# Mus musculus Nrgn – Neurogranin [P60761]

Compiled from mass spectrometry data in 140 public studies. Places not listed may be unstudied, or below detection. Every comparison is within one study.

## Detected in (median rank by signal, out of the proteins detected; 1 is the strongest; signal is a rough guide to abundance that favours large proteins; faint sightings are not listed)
* somatosensory cortex — #33 of 250 (1 study)
* motor cortex — #97 of 2100 (1 study)
* frontal cortex — #260 of 4000 (2 studies, 190 to 330)
* striatum — #370 of 4600 (10 studies, middle half 180 to 450)
* caudate putamen — #250 of 1500 (1 study)
* olfactory bulb — #480 of 5200 (2 studies, 330 to 630)
* hippocampus — #500 of 4200 (36 studies, middle half 170 to 990)
* cultured hippocampal neurons — #530 of 4400 (1 study)
* hematopoietic progenitor cells — #680 of 6600 (1 study)
* medial forebrain bundle — #400 of 1500 (1 study)
* ventral mesencephalon — #400 of 1500 (1 study)
* cerebral cortex — #740 of 5000 (13 studies, middle half 390 to 1200)
* cortex — #600 of 2500 (5 studies, 100 to 840)
* nucleus accumbens — #520 of 1700 (2 studies, 340 to 690)
* prefrontal cortex — #1000 of 6200 (3 studies, 920 to 3100)
* medial prefrontal cortex — #700 of 2400 (1 study)
* hypothalamus — #670 of 2200 (6 studies, 45 to 810)
* thalamus — #1200 of 5200 (2 studies, 420 to 1900)
* mixed forebrain culture — #980 of 3300 (1 study)
* brain — #1200 of 4400 (35 studies, middle half 420 to 1700)
* ventral tegmental area — #760 of 1700 (1 study)
* preMegE bone marrow progenitors — #1300 of 4200 (1 study)
* corpus callosum — #1500 of 5100 (2 studies, 35 to 2900)
* hippocampal graft (Homo sapiens with Mus musculus) — #1900 of 7600 (1 study)
* cerebrospinal fluid — #1100 of 2000 (2 studies, 990 to 1300)
* circle of Willis — #1600 of 4000 (1 study)
* forebrain — #2000 of 4700 (2 studies, 240 to 3800)
* cortical neurons — #2300 of 5800 (4 studies, 360 to 3000)
* cortico-hippocampal neurons — #1900 of 3800 (1 study)
* forebrain excitatory neurons — #2200 of 4700 (1 study)
* hippocampal neurons — #3200 of 8000 (1 study)
* cerebellum — #2800 of 4400 (2 studies, 1500 to 4100)
* brain endothelial cells — #2900 of 4300 (1 study)
* spleen — #4700 of 8600 (2 studies, 4400 to 5000)
* spinal cord stem cell cultures — #5000 of 7700 (1 study)
* blood progenitor cells — #5500 of 8300 (1 study)

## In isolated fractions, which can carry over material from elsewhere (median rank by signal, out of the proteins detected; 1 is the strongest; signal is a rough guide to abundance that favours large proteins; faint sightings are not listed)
* brain, peptide fraction (molecular weight cut-off filtrate) — #32 of 630 (1 study)
* cortical neuron soma, soma — #220 of 5800 (1 study)
* cerebral cortex, cytosol — #430 of 8200 (1 study)
* striatum, synaptosomes — #440 of 7800 (1 study)
* cortical neuron neurites, neurites — #440 of 4500 (1 study)
* hippocampus, soluble fraction — #250 of 1500 (1 study)
* hippocampus, cytosol — #610 of 7800 (1 study)
* inferior colliculus, synaptosome-enriched P2 fraction — #580 of 4700 (1 study)
* cerebral cortex, synaptosomes — #920 of 8100 (1 study)
* brain, mitochondria — #640 of 2400 (1 study)
* hippocampus, synaptosomes — #1100 of 6600 (2 studies, 980 to 1200)
* brain, extracellular vesicles — #870 of 3700 (1 study)
* cerebral cortex, synaptoneurosomes — #1500 of 8600 (1 study)
* synaptosomes — #900 of 3000 (1 study)

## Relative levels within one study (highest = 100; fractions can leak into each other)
* telencephalon 100, liver 13, lung 12, heart 11, down to spleen 10
* brain 100, kidney 4, liver 3
* cerebral cortex 100, hippocampus 73, cerebellum 9
* brain 100, liver 6, kidney 5
* frontal cortex 100, striatum 95, septum 91, hippocampus 69, down to cerebellum 4

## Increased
* mouse CD8 T cells activated and expanded in culture for 8 days; Dot1l knockout vs wild type: quantified only in Dot1l KO (n=4)

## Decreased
* splenic CD23+ B cells from mice, purified and stimulated in vitro; TLR9 ligand added vs none, in wild-type B cells stimulated with anti-IgM and anti-CD40: 5.9× (n=4)
* splenic CD23+ B cells from mice, purified and stimulated in vitro; TLR9 ligand added vs none, in Rock1 knockout B cells stimulated with anti-IgM and anti-CD40: 6.8× (n=4)
* cerebrospinal fluid of 21.5-month-old APPPS1 mice; BACE1 inhibitor vs control diet, in APPPS1 mice: 2.9× (n=8)
* corpus callosum of mice; lysolecithin lesion at 7 dpi vs no injection: 1.6× (n=4)
* heart tissue of mice; heterozygous Chchd10 mutant knock-in vs wild type: 1.7× (n=4)
* Lin-negative leukemia stem cells sorted from spleens of leukemic mice; Slc6a6 (TauT) knockout vs wild type: 5.1× (n=5)
* in vitro polarised CD4+ T cells from spleen and lymph nodes of mice; pathogenic Th2 (TSLP + anti-GITR) vs classical Th2 polarisation, in HDAC1 knockout cells: 2.6× (n=4)

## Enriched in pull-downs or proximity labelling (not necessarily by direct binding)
* pull-downs with anti-gephyrin or control binders from cortex and hippocampus lysates of adult C57BL/6J mice; anti-gephyrin DARPin-hFc 27G2 pull-down vs control DARPin E3_5-hFc pull-down: quantified only in DARPin 27G2 (n=3, technical repeats)
* biotin-phenol proximity-labeled streptavidin pull-downs from AAV-infected primary mouse cortical neurons; APEX2-CDK3 proximity labeling vs control AAV: 3.8× (n=3)

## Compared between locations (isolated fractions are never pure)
* Mus musculus; brain capillary fraction vs whole brain lysate: 9.8× lower (n=4)
* Mus musculus; isolated brain endothelial cells vs full brain tissue: quantified only in Full brain (n=4)
* Mus musculus; cerebellum vs frontal cortex: 21× lower (n=8)
* Mus musculus; kidney vs brain: 28× lower (n=2)
* Mus musculus; kidney vs brain: 19× lower (n=2)
* Mus musculus; liver vs brain: 36× lower (n=2)
* Mus musculus; liver vs brain: 18× lower (n=2)
* Mus musculus; telencephalon vs cerebellum: 8.6× higher (n=4)